**NCU02729 (Transducin family protein) in Neurospora crassa**

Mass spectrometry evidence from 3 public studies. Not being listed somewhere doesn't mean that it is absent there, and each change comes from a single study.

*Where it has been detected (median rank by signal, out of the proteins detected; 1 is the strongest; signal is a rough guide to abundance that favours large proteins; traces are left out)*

• conidia [rank 1900 of 3600 (1 study)]
• cultured cells [rank 1900 of 3200 (2 studies, 1800 to 1900)]
• mycelium [rank 2200 of 3600 (1 study)]